LYRM9 LYR motif-containing protein 9 in Homo sapiens

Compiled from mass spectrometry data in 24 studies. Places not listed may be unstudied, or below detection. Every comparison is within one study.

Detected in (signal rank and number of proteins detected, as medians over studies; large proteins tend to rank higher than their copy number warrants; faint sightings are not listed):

perirhinal cortex [rank 1400 of 4900 (1 study)]
CA1 region of hippocampus [rank 1500 of 5300 (1 study)]
entorhinal cortex [rank 1600 of 4800 (1 study)]
adrenal gland [rank 2000 of 6300 (1 study)]
hippocampus [rank 2200 of 4700 (2 studies, 1500 to 2900)]
occipital artery [rank 2200 of 4200 (1 study)]
cerebral cortex [rank 2600 of 5600 (1 study)]
brain [rank 2800 of 5500 (2 studies, 1400 to 4200)]
temporal artery [rank 2500 of 4200 (1 study)]
middle temporal gyrus [rank 2200 of 3200 (1 study)]
iPSC-derived macrophages [rank 4400 of 9100 (1 study)]
neurons [rank 3900 of 5800 (1 study)]
double-positive cells [rank 4000 of 5800 (1 study)]
neural progenitor cells [rank 4000 of 5700 (1 study)]
cerebral organoids [rank 4900 of 7800 (1 study)]
hippocampal graft (Homo sapiens with Mus musculus) [rank 5000 of 7600 (1 study)]
retinal pigment epithelium [rank 4900 of 7100 (1 study)]
MCF7 and T47D cells [rank 5100 of 7400 (1 study)]
mammary xenograft tumor (Homo sapiens with Mus musculus) [rank 5600 of 8100 (1 study)]

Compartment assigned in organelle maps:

mitochondrion [MRC-5 cells, fibroblasts]

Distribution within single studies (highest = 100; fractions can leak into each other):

COG-LL-355h cells 100, RPMI-8402 cells 66, CCRF-SB cells 63, PF-382 cells 49, down to MHH-CALL-2 cells 10

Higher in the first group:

H9 human embryonic stem cells differentiating into induced neurons by NGN2 induction | day 2 vs day 0 of neuronal differentiation | 1.8× (n=2)
H9 human embryonic stem cells differentiating into induced neurons by NGN2 induction | day 4 vs day 0 of neuronal differentiation | 4× (n=2)
H9 human embryonic stem cells differentiating into induced neurons by NGN2 induction | day 6 vs day 0 of neuronal differentiation | 3.8× (n=2)
H9 human embryonic stem cells differentiating into induced neurons by NGN2 induction | day 8 vs day 0 of neuronal differentiation | 3.8× (n=2); this study has 2 more such comparisons
human Ff-I01 iPSCs differentiated into hepatocyte-like cells in 2D culture | day 9 of differentiation vs day 0 iPSCs | 1.9× (n=3)
human Ff-I01 iPSCs differentiated into hepatocyte-like cells in 2D culture | day 11 of differentiation vs day 0 iPSCs | 2.1× (n=3)
human Ff-I01 iPSCs differentiated into hepatocyte-like cells in 2D culture | day 13 of differentiation vs day 0 iPSCs | 2.8× (n=3)
human OMM2.5 uveal melanoma cells expressing Cas9 with a doxycycline-inducible CDS2 sgRNA | doxycycline-induced CDS2 knockout vs DMSO vehicle | 1.5× (n=3)
human ReNcell neural stem cells differentiated into neurons | day 8 vs day 0 of neuronal induction, 2D culture | 2.7× (n=2)
human ReNcell neural stem cells differentiated into neurons | day 18 vs day 0 of neuronal induction, 2D culture | 3.4× (n=2)
human ReNcell neural stem cells differentiated into neurons | day 3 vs day 0 of neuronal induction, 3D culture | 2.1× (n=2)
human ReNcell neural stem cells differentiated into neurons | day 8 vs day 0 of neuronal induction, 3D culture | 2.5× (n=2)
human ReNcell neural stem cells differentiated into neurons | day 18 vs day 0 of neuronal induction, 3D culture | 2.6× (n=2)
in vitro differentiated human SGBS adipocytes | 10 µM TCBPA vs DMSO (4 days) | 1.7× (n=4)

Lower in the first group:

left ventricular myocardium of adult women | non-peripartum cardiomyopathy vs healthy donors | 1.4× (n=4)
human induced pluripotent stem cells 201B7 vs human dermal fibroblasts HDF1388 in culture | iPSC 201B7 vs parental dermal fibroblasts | quantified only in Fibroblasts (n=3)
human induced pluripotent stem cell-derived retinal pigment epithelium monolayers | 48 h after enzymatic dissociation vs undissociated monolayer | 1.7× (n=3)

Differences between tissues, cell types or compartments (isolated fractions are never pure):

Homo sapiens CD4+ T cells | membrane/organelle fraction vs cytosol, resting cells | 7.2× higher (n=3)